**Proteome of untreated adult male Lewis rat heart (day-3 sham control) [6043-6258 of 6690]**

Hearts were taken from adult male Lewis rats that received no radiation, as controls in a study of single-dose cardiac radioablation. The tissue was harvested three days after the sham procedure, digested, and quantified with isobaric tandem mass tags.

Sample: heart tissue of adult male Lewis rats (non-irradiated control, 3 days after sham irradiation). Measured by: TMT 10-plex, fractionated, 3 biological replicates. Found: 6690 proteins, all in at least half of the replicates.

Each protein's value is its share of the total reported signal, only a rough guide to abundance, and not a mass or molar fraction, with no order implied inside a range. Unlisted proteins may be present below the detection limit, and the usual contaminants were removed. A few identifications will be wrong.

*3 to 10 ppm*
  Abca1
  Adra1b
  Agtrap
  Akap10
  Aldh3b1
  Alg14
  Alkbh5
  Amotl2
  Amph
  Ankrd52
  Ap1s1
  Ap3m2
  Arl10
  Asb10
  Atp11a
  B3SVE5 Neuroprotective protein 8
  Baz2a
  Bbx
  Bloc1s5
  Borcs7
  Btaf1
  Btbd1
  Casd1
  Ccm2
  Ccnd3
  Ccnyl1
  Cd68
  Cdk4
  Cdr2l
  Chd2
  Ciao2b
  Cic
  Cidea
  Cln5
  Colgalt2
  Cyb5r4
  Cyld
  Cyp4f6
  Dapk1
  Ddx24
  Dennd1b
  Dgcr8
  Dgka
  Dgke
  Dhx37
  Diaph2
  Dnajc1
  Dnajc14
  Dnttip1
  Dpf3
  Dpyd
  Drap1
  Emg1
  Eny2
  Evi5l
  F7IXA1 Phosphatidylinositol 3-kinase-associated protein
  Fam160b1
  Fam160b2
  Fam172a
  Fam219b
  Fbxw17
  Fmo5
  Foxo1
  Gale
  Get1
  Gfpt2
  Glce
  Helz
  Herc3
  Hrct1
  Icmt
  Idua
  Igfbp3
  Ints1
  Ints4
  Ints8
  Kat8
  Kin
  Klhl21
  Las1l
  Llph
  LOC103694328
  Lrrc8d
  Ltv1
  Luc7l
  Lysmd3
  Lyve1
  Man1b1
  Manba
  Map7d2
  Med10
  Mfsd8
  Mgme1
  Mon1b
  Mov10
  N4bp3
  Ncoa1
  Ndel1
  Ndrg3
  Nelfa
  Ngrn
  Nme6
  Noct
  Nop9
  Nsa2
  Nsdhl
  Nsrp1
  Nt5c
  Nt5dc1
  Ntaq1
  Nudcd1
  Nupl2
  Oas1k
  Olfml3
  Ophn1
  Parn
  Pawr
  Pcdh19
  Pde8a
  Pgpep1
  Phf11
  Pi16
  Pla2g4a
  Plek
  Plekhh3
  Plekho1
  Plod2
  Pold1
  Ppp1r11
  Ppp4c
  Prelid2
  Prelid3b
  Prpf40b
  Prr12
  Pstpip1
  Ptpn6
  Q505I4 UPF0235 protein C15orf40 homolog
  Q5RJT0 Ashwin
  Rad52
  Rapsn
  Rbm6
  Rbmx2
  rCG_52671
  Rell1
  Retreg2
  RGD1311744
  Rhbdd1
  Rhbdf1
  Rhoj
  Riok2
  Rnf121
  Rps6kb1
  Rps6kb2
  Rps6kc1
  Rreb1
  Rrp1b
  Rrp7a
  Schip1
  Sec14l1
  Selenoh
  Senp3
  Serinc1
  Sfrp1
  Slc16a6
  Slc25a25
  Slc26a6
  Slc35a1
  Slc38a7
  Slc49a4
  Slc5a6
  Smyd4
  Snx16
  Spry2
  Srfbp1
  Ssfa2
  Sulf2
  Syt7
  Tab2
  Tada3
  Taf9
  Tatdn2
  Tbc1d10a
  Tbc1d7
  Tcaf2
  Tdp2
  Tecpr1
  Th
  Tmem115
  Tmem167b
  Tmem168
  Tmem179b
  Tmem19
  Tmem88
  Trim35
  Trmt2a
  Trub2
  Tssc4
  Ttc17
  Tubb1
  Tubgcp5
  Ubap1
  Uck2
  Usp34
  Utp18
  Vasn
  Vcam1
  Vhl
  Vsir
  Yipf6
  Zbtb16
  Zc3h4
  Zdhhc13
  Zfp161
  Zfp36l1
  Zfp512b
  Znf148